Homo sapiens DNAH8 Dynein axonemal heavy chain 8

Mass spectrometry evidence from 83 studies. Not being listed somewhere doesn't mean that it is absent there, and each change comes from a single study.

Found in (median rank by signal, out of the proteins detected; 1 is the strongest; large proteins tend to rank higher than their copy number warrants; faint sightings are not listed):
intermediate monocytes [rank 57 of 4100 (1 study)]
HEL cells [rank 120 of 5500 (1 study)]
sperm [rank 250 of 3300 (8 studies, middle half 110 to 480)]
KM12SM cells [rank 400 of 6700 (1 study)]
myotubes [rank 350 of 4800 (1 study)]
cardiac fibroblasts [rank 360 of 3900 (1 study)]
transplanted colon organoids [rank 420 of 4700 (1 study)]
IMR-90 cells [rank 560 of 7500 (1 study)]
HFE145 cells [rank 330 of 2400 (1 study)]
colon goblet cells [rank 610 of 6800 (1 study)]
nasal secretions [rank 300 of 1400 (1 study)]
NUGC-4 cells [rank 400 of 2300 (1 study)]
tumor interstitial fluid [rank 440 of 2200 (1 study)]
KM12C cells [rank 770 of 6800 (1 study)]
melanoma cells [rank 950 of 7400 (1 study)]
92-1 cells [rank 630 of 2900 (1 study)]
MKN45 cells [rank 600 of 2400 (1 study)]
thyroid [rank 590 of 1900 (1 study)]
RPMI 8226 cells [rank 630 of 1600 (1 study)]
VL-17A cells [rank 1300 of 6100 (1 study)]
tonsil [rank 1200 of 5000 (1 study)]
peripheral blood leukemia cells [rank 1400 of 5600 (1 study)]
heart left ventricle [rank 1200 of 4000 (2 studies, 540 to 1900)]
lymph node [rank 910 of 2000 (1 study)]
mesenchymal stem cells [rank 1800 of 6800 (1 study)]
DAOY cells [rank 1900 of 7000 (1 study)]
RCC4 cells [rank 1800 of 6300 (1 study)]
AML blasts [rank 1800 of 5000 (1 study)]
iPSC-derived astrocytes (Homo sapiens with JC polyomavirus) [rank 2400 of 7600 (1 study)]
fibroblasts [rank 1900 of 4700 (2 studies, 1400 to 2500)]
PSN1 cells [rank 2700 of 8900 (1 study)]
SNU-387 cells [rank 2300 of 6300 (2 studies, 700 to 4000)]
IMR-32 cells [rank 1700 of 3200 (1 study)]
CD34+ bone marrow cells [rank 2200 of 4100 (1 study)]
OCI-AML3 cells [rank 1900 of 2900 (1 study)]
RKO cells [rank 2200 of 3900 (2 studies, 1600 to 2700)]
colon organoids [rank 3200 of 7500 (1 study)]
prostate cancer cells [rank 2500 of 4500 (2 studies, 480 to 4500)]
OECM-1 cells [rank 3000 of 6700 (1 study)]
NIH:OVCAR-3 cells [rank 2700 of 4900 (1 study)]
bone marrow mesenchymal progenitor cells [rank 2300 of 3500 (1 study)]
SK-OV-3 cells [rank 2800 of 4900 (1 study)]
monocytes [rank 2600 of 3900 (1 study)]
LS1034 cells [rank 3700 of 7900 (1 study)]
SUM159PT cells [rank 3600 of 7200 (1 study)]
esophagus [rank 3300 of 6000 (1 study)]
BeWo b30 cells [rank 2700 of 4000 (1 study)]
nasal mucosa [rank 2700 of 4000 (1 study)]
LP-1 cells [rank 4000 of 8100 (1 study)]
HPNE cells [rank 3100 of 4900 (1 study)]
OPM-2 cells [rank 4100 of 8100 (1 study)]
dental pulp stem cells [rank 3000 of 4400 (1 study)]
bone marrow plasma cells [rank 3800 of 5900 (1 study)]
BT-549 cells [rank 4300 of 7500 (1 study)]
HepG2 cells [rank 4600 of 8200 (3 studies, 1700 to 5100)]
testis [rank 3900 of 5700 (1 study)]
iPSC-derived cardiomyocytes [rank 4000 of 6000 (1 study)]
Huh7 cells [rank 5000 of 9000 (2 studies, 4500 to 5500)]
white matter [rank 4500 of 6900 (1 study)]
iPSC-derived macrophages [rank 6000 of 9100 (1 study)]
HT-1080 cells [rank 6100 of 8900 (1 study)]

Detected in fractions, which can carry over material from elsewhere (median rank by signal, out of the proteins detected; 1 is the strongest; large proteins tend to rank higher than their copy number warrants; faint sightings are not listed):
IMR-90 cells, insoluble fraction [rank 200 of 7300 (1 study)]
angular gyrus, sarkosyl-insoluble fraction [rank 250 of 4000 (1 study)]
IMR-90 cells, soluble fraction [rank 490 of 7100 (1 study)]
foreskin fibroblasts, cytoplasm [rank 650 of 5900 (1 study)]
LS1034 cells, culture medium [rank 1100 of 5700 (1 study)]

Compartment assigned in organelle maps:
nucleus (UniProt gives cytoplasm and cytoskeleton) [NCI-H1568 cells]

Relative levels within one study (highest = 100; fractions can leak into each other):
SNU-387 cells 100, Huh7 cells 65, PH5CH hepatocytes 65, Hep3B cells 60, down to PLC/PRF/5 cells 30
SNU-387 cells 100, PH5CM-LTb1 cells 73, Huh7 cells 66, PH5CH cells 66, down to PLC/PRF/5 cells 31

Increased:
human A549 lung adenocarcinoma cells | bleomycin (60 ug/mL, 72 h) vs DMSO control | 1.8-fold (n=5)
human A673 Ewing sarcoma cells with doxycycline-inducible EWSR1-FLI1 shRNA | doxycycline-induced EWSR1-FLI1 knockdown vs untreated | 1.6-fold (n=3)
human ASC/TERT1 adipose-derived mesenchymal stem cells carrying an empty vector | osteogenic induction for 14 days vs growth medium (day 0), mock control cells | 2.1-fold (n=3)
human ASC/TERT1 adipose-derived mesenchymal stem cells carrying a control shRNA vector | osteogenic induction for 14 days vs growth medium (day 0), control shRNA cells | 2-fold (n=3)
concentrated conditioned medium of human bone marrow-derived multipotent stromal cells cultured in serum-free medium | CHIR99021 vs untreated | 1.8-fold (n=4)
NP-40-soluble fraction of human IMR90 lung fibroblasts | replicative senescent vs proliferative | 2-fold (n=4)
human LM3 hepatocellular carcinoma cells | MALAT1 knockdown vs negative control | quantified only in MALAT1 knockdown (n=3)
human MCF7 breast cancer cells | STARD7 shRNA knockdown vs control shRNA | 1.5-fold (n=3)
human MHH-ES-1 Ewing sarcoma cells with doxycycline-inducible EWSR1-FLI1 shRNA | doxycycline-induced EWSR1-FLI1 knockdown vs untreated | 1.8-fold (n=3)
human MM.1S multiple myeloma cells | E14 (1 µM, 18 h) vs DMSO | 2.2-fold (n=4)
human high-grade serous ovarian cancer cells | MEK inhibitor (72 h) vs DMSO | 1.7-fold (n=3)
human ReNcell neural stem cells differentiated into neurons | day 3 vs day 0 of neuronal induction, 3D culture | 1.7-fold (n=2)
human ReNcell neural stem cells differentiated into neurons | day 8 vs day 0 of neuronal induction, 3D culture | 3.8-fold (n=2)
human ReNcell neural stem cells differentiated into neurons | day 18 vs day 0 of neuronal induction, 3D culture | 2.2-fold (n=2)

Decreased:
human hiPSC-derived Ngn2-induced neurons vs human hiPSCs | Ngn2-induced neurons (18 days) vs hiPSCs | quantified only in hiPSC (n=2)
human induced pluripotent stem cells 201B7 vs human dermal fibroblasts HDF1388 in culture | iPSC 201B7 vs parental dermal fibroblasts | 4.6-fold (n=3)
human Jurkat T cells | activation for 6 h vs unstimulated | 1.7-fold (n=3)
primary human myotubes differentiated in culture from skeletal muscle myoblasts in serum-free medium | IGF1 supplementation vs none, day 5 of differentiation | 1.9-fold (n=4)
primary human myotubes differentiated in culture from skeletal muscle myoblasts in serum-free medium | IGF1 supplementation vs none, day 8 of differentiation | 1.6-fold (n=4)
primary human myotubes differentiated in culture from skeletal muscle myoblasts in serum-free medium | IGF1 supplementation vs none, day 10 of differentiation | 2.1-fold (n=4)
human ReNcell neural stem cells differentiated into neurons | day 18 vs day 0 of neuronal induction, 2D culture | 3.1-fold (n=2)

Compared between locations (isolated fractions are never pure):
cortical brain tissue of healthy adult humans | isolated cerebral vessels vs bulk cortical tissue | 2.5-fold higher (n=4)
Homo sapiens | HLE cells vs PH5CH hepatocytes | 1.9-fold lower (n=3)
Homo sapiens | KURAMOCHI vs NIHOVCAR3 cells | 2.5-fold lower (n=6)

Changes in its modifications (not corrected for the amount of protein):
S343 phosphorylation (Q96JB1): human HaCaT cells | 10% serum (10 min) vs untreated | 32-fold higher (n=4)